== cox2 (Cytochrome c oxidase subunit 2), Xenopus tropicalis ==

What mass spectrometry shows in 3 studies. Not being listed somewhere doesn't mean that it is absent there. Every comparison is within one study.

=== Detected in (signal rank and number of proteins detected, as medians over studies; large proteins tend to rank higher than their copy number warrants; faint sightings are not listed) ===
- embryo — #500 of 1900 (1 study)
- toe tip with claw — #790 of 2100 (1 study)
- back skin — #980 of 2100 (1 study)
- toe tip — #1100 of 2300 (1 study)

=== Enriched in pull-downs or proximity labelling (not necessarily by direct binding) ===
- HA-E2f1 pull-down vs control pull-down [anti-HA immunoprecipitates from stage 8 Xenopus tropicalis embryos]: 2.8-fold (n=2)